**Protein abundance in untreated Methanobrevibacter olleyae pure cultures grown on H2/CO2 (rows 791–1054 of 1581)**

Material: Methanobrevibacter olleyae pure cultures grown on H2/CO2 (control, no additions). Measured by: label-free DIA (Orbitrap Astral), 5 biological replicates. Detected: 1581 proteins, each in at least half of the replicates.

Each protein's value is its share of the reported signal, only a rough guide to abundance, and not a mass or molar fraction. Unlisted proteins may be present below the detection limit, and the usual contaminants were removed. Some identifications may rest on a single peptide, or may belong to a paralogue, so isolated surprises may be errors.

rank	symbol	protein	amount (ppm)
791	SAMN02910297_00234	UPF0251 protein SAMN02910297_00234	120
792	rfcL	Replication factor C large subunit	120
793	YLM1_1264	Adhesin-like protein	120
794	YLM1_1325	Phosphoglycolate phosphatase	120
795	YLM1_0572	SAM-dependent methyltransferase	120
796	SAMN02910297_01771	ATPase	120
797	YLM1_1228	Putative methylthioribose-1-phosphate isomerase	120
798	SAMN02910297_00578	Nitroreductase family protein	120
799	pyrD	Dihydroorotate dehydrogenase	120
800	SAMN02910297_01767	Malate dehydrogenase	120
801	YLM1_0660	Adhesin-like protein	120
802	SAMN02910297_01272	Glucosamine--fructose-6-phosphate aminotransferase (Isomerizing)	120
803	SAMN02910297_01644	ATP:dephospho-CoA triphosphoribosyl transferase CitG	120
804	YLM1_0515	UPF0179 protein YLM1_0515	120
805	SAMN02910297_01221	Formylmethanofuran-tetrahydromethanopterin formyltransferase	120
806	E7Z75_08710	Thermosome subunit	120
807	SAMN02910297_00058	Methyl-coenzyme M reductase operon protein C	120
808	SAMN02910297_01497	Uncharacterized protein	120
809	SAMN02910297_00691	Cobalt-precorrin 4 C11-methyltransferase	120
810	YLM1_0826	ABC transporter ATP-binding/permease protein	120
811	SAMN02910297_00568	Oxidoreductase aldo/keto reductase family	120
812	YLM1_0313	Adhesin-like protein	120
813	SAMN02910297_01762	Uncharacterized protein	120
814	cmk	Cytidylate kinase	120
815	SAMN02910297_01044	Adhesin-like protein	120
816	SAMN02910297_00693	Precorrin-2 C20-methyltransferase CbiL	120
817	SAMN02910297_01594	Adhesin-like protein	110
818	YLM1_1690	Ribonuclease	110
819	SAMN02910297_01228	Energy-converting hydrogenase A subunit M	110
820	argJ	Glutamate N-acetyltransferase	110
821	pheS	Phenylalanine--tRNA ligase alpha subunit	110
822	SAMN02910297_00321	FMN-binding protein	110
823	YLM1_1043	Exodeoxyribonuclease III Xth	110
824	SAMN02910297_00588	UDP-N-acetyl-D-mannosamine dehydrogenase	110
825	SAMN02910297_00019	Alpha-ribazole phosphatase CobZ	110
826	YLM1_1649	Uncharacterized protein	110
827	SAMN02910297_01361	Protein translation factor SUI1 homolog	110
828	SAMN02910297_01702	RNA 2',3'-cyclic phosphodiesterase	110
829	SAMN02910297_01685	2-(3-amino-3-carboxypropyl)histidine synthase	110
830	hisD	Histidinol dehydrogenase	110
831	YLM1_0151	Tryptophan-binding regulator TrpY	110
832	YLM1_0237	Cobalamin biosynthesis protein CbiG	110
833	SAMN02910297_01161	Uncharacterized protein	110
834	SAMN02910297_00642	Hydrolase TatD family	110
835	SAMN02910297_00716	Glycosyl transferase GT2 family	110
836	fttA	Transcription termination factor FttA	110
837	leuD	3-isopropylmalate dehydratase small subunit	110
838	YLM1_0691	CRISPR system single-strand-specific deoxyribonuclease Cas10/Csm1 (subtype III-A)	110
839	ribK	Riboflavin kinase	110
840	SAMN02910297_00686	Cobyrinic acid a,c-diamide synthase	100
841	YLM1_0742	DNA helicase	100
842	SAMN02910297_00704	UDP-glucose 4-epimerase	100
843	hypA	Hydrogenase maturation factor HypA	100
844	SAMN02910297_00606	Molybdopterin biosynthesis protein MoeA	100
845	SAMN02910297_01096	Methanogen homoisocitrate dehydrogenase	100
846	SAMN02910297_01493	Adhesin-like protein	100
847	SAMN02910297_00705	Uncharacterized protein, contains TOPRIM domain, potential nuclease	100
848	SAMN02910297_00372	Uncharacterized protein	100
849	E7Z75_05250	formylmethanofuran dehydrogenase	100
850	SAMN02910297_00150	CGCAxxGCC family protein	100
851	SAMN02910297_01267	Protein SAMN02910297_01267	100
852	SAMN02910297_00926	Uncharacterized protein	100
853	SAMN02910297_01723	H4MPT-linked C1 transfer pathway protein	100
854	SAMN02910297_00765	NADH oxidase (H2O2-forming)	100
855	SAMN02910297_00339	Leucine carboxyl methyltransferase	100
856	SAMN02910297_01565	LemA family protein	100
857	YLM1_1507	Uncharacterized protein	100
858	mptE	6-hydroxymethyl-7,8-dihydropterin pyrophosphokinase	100
859	srp54	Signal recognition particle 54 kDa protein	100
860	SAMN02910297_00227	Biopolymer transport protein ExbD	99
861	SAMN02910297_00663	Zinc-ribbon domain-containing protein	99
862	SAMN02910297_01832	Uncharacterized protein	98
863	SAMN02910297_00166	UPF0271 protein	98
864	YLM1_0495	SAM-dependent methyltransferase	98
865	top6B	Type 2 DNA topoisomerase 6 subunit B	98
866	SAMN02910297_01637	RecJ-like exonuclease	98
867	YLM1_0259	SPFH domain/Band 7 family protein	97
868	YLM1_1583	MarR family transcriptional regulator	97
869	SAMN02910297_01129	ABC transporter permease protein	96
870	E7Z75_08130	DUF2121 domain-containing protein	96
871	YLM1_1647	Cell wall biosynthesis glycosyl transferase	95
872	SAMN02910297_00799	MEMO1 family protein SAMN02910297_00799	95
873	SAMN02910297_00688	Precorrin-6A/cobalt-precorrin-6A reductase	95
874	E7Z75_01635	ABC transporter ATP-binding protein	95
875	SAMN02910297_01618	Adhesin-like protein	95
876	rpl44e	Large ribosomal subunit protein eL42	94
877	SAMN02910297_00862	ATP-binding cassette, sub-family E, member 1	94
878	SAMN02910297_00585	3-isopropylmalate dehydrogenase	94
879	SAMN02910297_01225	Energy-converting hydrogenase A subunit P	93
880	SAMN02910297_01511	ArsR family transcriptional regulator	93
881	YLM1_0025	Adhesin-like protein	93
882	SAMN02910297_00233	TIM-barrel protein, putative	93
883	SAMN02910297_00216	2-oxoglutarate ferredoxin oxidoreductase subunit beta	92
884	E7Z75_08535	Malate dehydrogenase	92
885	iorA	Indolepyruvate ferredoxin oxidoreductase subunit alpha	91
886	SAMN02910297_01144	Aminotransferase class V family	91
887	YLM1_0979	GTP-dependent dephospho-CoA kinase	91
888	YLM1_0749	Cell wall biosynthesis protein Mur ligase family	90
889	SAMN02910297_00220	LPXTG-site transpeptidase (Sortase) family protein	90
890	SAMN02910297_01742	Formate C-acetyltransferase	90
891	SAMN02910297_00468	Zinc-ribbon domain-containing protein	90
892	SAMN02910297_01774	UPF0305 protein SAMN02910297_01774	90
893	SAMN02910297_00287	Uncharacterized protein	90
894	SAMN02910297_00824	Dihydrolipoamide dehydrogenase	89
895	SAMN02910297_01766	Excinuclease ABC A subunit UvrA	89
896	SAMN02910297_00117	Energy-converting hydrogenase B subunit M	89
897	SAMN02910297_01331	Putative zinc ribbon domain-containing protein	89
898	YLM1_0309	Methanogeneis marker protein 1	89
899	SAMN02910297_01055	Thioredoxin domain-containing protein	88
900	mtrH	Tetrahydromethanopterin S-methyltransferase subunit H	88
901	SAMN02910297_01179	Helix-turn-helix domain-containing protein	88
902	SAMN02910297_01189	Gluconate 5-dehydrogenase	88
903	SAMN02910297_01071	Cu+-exporting ATPase	87
904	SAMN02910297_01181	Transcriptional regulator	87
905	SAMN02910297_01736	Pyrroline-5-carboxylate reductase	86
906	SAMN02910297_00927	Uncharacterized protein	86
907	SAMN02910297_01046	ArsR family transcriptional regulator	86
908	SAMN02910297_01423	Aminotransferase	86
909	SAMN02910297_01220	Carbohydrate kinase PfkB family	86
910	SAMN02910297_00006	N-acetylneuraminate synthase	86
911	SAMN02910297_01722	ATP-grasp domain-containing protein	85
912	YLM1_0436	RNA-binding protein	85
913	YLM1_1661	2-isopropylmalate synthase LeuA	85
914	SAMN02910297_00047	Tetrahydromethanopterin S-methyltransferase subunit H	85
915	uvrB	UvrABC system protein B	85
916	E7Z75_07615	Preflagellin peptidase FlaK	84
917	SAMN02910297_01724	Uncharacterized protein	84
918	YLM1_1036	RDD domain-containing protein	84
919	SAMN02910297_01748	Formate dehydrogenase major subunit	83
920	proS	Proline--tRNA ligase	83
921	SAMN02910297_01300	tRNA (Adenine57-N1/adenine58-N1)-methyltransferase	82
922	SAMN02910297_00063	Uncharacterized protein	82
923	E7Z75_00540	Big-1 domain-containing protein	82
924	lig	DNA ligase	82
925	hisS	Histidine--tRNA ligase	82
926	YLM1_0265	Uncharacterized protein	82
927	SAMN02910297_00032	KEOPS complex subunit Pcc1	82
928	SAMN02910297_00540	tRNA-Thr(GGU) m(6)t(6)A37 methyltransferase TsaA	81
929	E7Z75_03420	Uncharacterized protein	81
930	SAMN02910297_00792	inorganic diphosphatase	80
931	uppS	Tritrans,polycis-undecaprenyl-diphosphate synthase (geranylgeranyl-diphosphate specific)	80
932	SAMN02910297_00387	Putative adenylate kinase	80
933	nucS	Endonuclease NucS	80
934	SAMN02910297_01750	F420-non-reducing hydrogenase iron-sulfur subunit	79
935	secY	Protein translocase subunit SecY	79
936	E7Z75_05670	H4MPT-linked C1 transfer pathway protein	79
937	SAMN02910297_00189	Adhesin-like protein	79
938	YLM1_0261	DEAD/DEAH box helicase domain-containing protein	78
939	SAMN02910297_01090	Hydrogenase 3 maturation protease	78
940	bioB	Biotin synthase	78
941	SAMN02910297_00105	Uncharacterized protein	78
942	SAMN02910297_00737	Zn-dependent peptidase ImmA, M78 family	78
943	SAMN02910297_01243	KEOPS complex subunit Cgi121	77
944	sfsA	Sugar fermentation stimulation protein homolog	77
945	SAMN02910297_01749	formate dehydrogenase (coenzyme F420)	77
946	cofD	2-phospho-L-lactate transferase	77
947	cca	CCA-adding enzyme	76
948	SAMN02910297_01328	ABC transporter permease/substrate-binding protein	76
949	YLM1_1430	Uncharacterized protein	76
950	SAMN02910297_01551	Uncharacterized protein	75
951	dtd	D-aminoacyl-tRNA deacylase	75
952	hisC	Histidinol-phosphate aminotransferase	75
953	SAMN02910297_00916	Lactaldehyde dehydrogenase	74
954	YLM1_0172	PadR-like family transcriptional regulator	74
955	SAMN02910297_00230	Uncharacterized protein	74
956	SAMN02910297_01226	Energy-converting hydrogenase A subunit O	74
957	SAMN02910297_00434	Iron ABC transporter substrate-binding protein	74
958	SAMN02910297_01031	Energy-coupling factor transport system ATP-binding protein	73
959	YLM1_0998	Adhesin-like protein with transglutaminase domain protein	73
960	gatE	Glutamyl-tRNA(Gln) amidotransferase subunit E	73
961	YLM1_0335	2-methylcitrate synthase/citrate synthase II PrpC/CitZ	73
962	SAMN02910297_01012	Archaeal ATPase	72
963	SAMN02910297_00002	Peptidase U62 family	72
964	SAMN02910297_01791	Putative nucleotide binding protein	72
965	E7Z75_06935	Uncharacterized protein	72
966	truB	Probable tRNA pseudouridine synthase B	72
967	SAMN02910297_00320	CO dehydrogenase maturation factor	72
968	SAMN02910297_00670	Uncharacterized protein	72
969	SAMN02910297_01784	CRISPR system Cms protein Csm2	72
970	SAMN02910297_00915	tRNA binding domain-containing protein	72
971	SAMN02910297_01145	Glycerol-3-phosphate cytidylyltransferase	71
972	eno	Enolase	71
973	SAMN02910297_01648	DNA-directed DNA polymerase	71
974	mcrB	Methyl-coenzyme M reductase subunit beta	71
975	SAMN02910297_00023	Dimerisation domain-containing protein	71
976	fen	Flap endonuclease 1	71
977	queE	7-carboxy-7-deazaguanine synthase	70
978	YLM1_1314	Heavy metal translocating P-type ATPase	70
979	E7Z75_00550	ArsR family transcriptional regulator	70
980	SAMN02910297_01849	Uncharacterized protein, DUF1786 family	70
981	YLM1_0830	DUF1858 domain-containing protein	70
982	SAMN02910297_00075	Serine--tRNA ligase	69
983	SAMN02910297_00237	precorrin-2 dehydrogenase	69
984	SAMN02910297_00561	Adhesin-like protein	69
985	E7Z75_00780	Glutamate dehydrogenase	69
986	SAMN02910297_00018	Putative nickel insertion protein	69
987	YLM1_1028	DUF4013 domain-containing protein	68
988	SAMN02910297_01141	GNAT family acetyltransferase	68
989	map	Methionine aminopeptidase	68
990	YLM1_1114	DUF1894 domain-containing protein	68
991	SAMN02910297_01512	acylphosphatase	68
992	SAMN02910297_01502	DUF2149 domain-containing protein	67
993	YLM1_1235	UPF0288 protein YLM1_1235	67
994	SAMN02910297_01117	Pantoate kinase	67
995	YLM1_0238	Precorrin-3B C17-methyltransferase CbiH	67
996	YLM1_0210	Uncharacterized protein	67
997	SAMN02910297_00751	NADPH-dependent FMN reductase	67
998	SAMN02910297_00547	2-keto-4-pentenoate hydratase/2-oxohepta-3-ene-1,7-dioic acid hydratase (Catechol pathway)	67
999	YLM1_0224	MoxR-like ATPase	67
1000	SAMN02910297_00738	DUF4411 family protein	67
1001	YLM1_1594	Lactaldehyde dehydrogenase	67
1002	SAMN02910297_00517	Uncharacterized protein	67
1003	pus10	tRNA pseudouridine synthase Pus10	66
1004	SAMN02910297_00956	Cell wall biosynthesis protein Mur ligase family	66
1005	flpA	Fibrillarin-like rRNA/tRNA 2'-O-methyltransferase	66
1006	SAMN02910297_01252	Thioredoxin reductase (NADPH)	66
1007	YLM1_0585	Carbamoyl-phosphate synthase	66
1008	E7Z75_08030	NAD-dependent epimerase/dehydratase family protein	66
1009	SAMN02910297_01464	UDP-glucose 6-dehydrogenase	65
1010	YLM1_0308	TfuA-like protein	65
1011	SAMN02910297_01384	RecJ-like exonuclease	65
1012	YLM1_0884	Carboxymuconolactone decarboxylase family protein	65
1013	SAMN02910297_00602	Uncharacterized protein	65
1014	SAMN02910297_00780	DUF6891 domain-containing protein	65
1015	E7Z75_03770	KEOPS complex subunit Cgi121	65
1016	SAMN02910297_00699	ATPase	65
1017	YLM1_0044	Molybdate/tungstate import ATP-binding protein WtpC	65
1018	SAMN02910297_01398	UPF0285 protein SAMN02910297_01398	64
1019	top6A	Type 2 DNA topoisomerase 6 subunit A	64
1020	E7Z75_01565	Rubredoxin	64
1021	SAMN02910297_01390	Uncharacterized protein	63
1022	SAMN02910297_00259	tRNA carboxymethyluridine synthase	63
1023	SAMN02910297_00109	Polymerase nucleotidyl transferase domain-containing protein	63
1024	E7Z75_01010	Cation-translocating P-type ATPase	63
1025	YLM1_1168	NAD(+) diphosphatase	63
1026	aroD	3-dehydroquinate dehydratase	63
1027	SAMN02910297_00070	cysteine-S-conjugate beta-lyase	63
1028	cyaB	Class IV adenylate cyclase	63
1029	SAMN02910297_01691	DNA replication factor GINS	63
1030	SAMN02910297_00544	ORC1-type DNA replication protein	62
1031	SAMN02910297_00567	Flavodoxin	62
1032	YLM1_1545	Adhesin-like protein	62
1033	SAMN02910297_00684	Cobalt chelatase CbiK	62
1034	SAMN02910297_01187	DNA-binding transcriptional regulator, MarR family	62
1035	YLM1_0287	Uncharacterized protein	62
1036	SAMN02910297_01159	Cu+-exporting ATPase	62
1037	SAMN02910297_00223	Uncharacterized protein	61
1038	SAMN02910297_00921	4Fe-4S ferredoxin iron-sulfur binding domain-containing protein	61
1039	E7Z75_00465	Replication factor A	61
1040	SAMN02910297_01082	uracil-DNA glycosylase	60
1041	SAMN02910297_00720	Radical SAM domain-containing protein	60
1042	E7Z75_03055	Helicase	60
1043	SAMN02910297_01139	Choline kinase	60
1044	tgtA	tRNA-guanine(15) transglycosylase	60
1045	E7Z75_03920	NAD(P)-dependent alcohol dehydrogenase	59
1046	aroK	Shikimate kinase	59
1047	SAMN02910297_00574	HxlR family transcriptional regulator	59
1048	SAMN02910297_01499	Adhesin-like protein	59
1049	YLM1_1829	Indole-3-glycerol phosphate synthase	59
1050	SAMN02910297_00251	molybdopterin molybdotransferase	59
1051	porA	Pyruvate synthase subunit PorA	58
1052	YLM1_0931	NH(3)-dependent NAD(+) synthetase	58
1053	YLM1_0394	ATPase	58
1054	SAMN02910297_00154	Alcohol dehydrogenase, propanol-preferring	58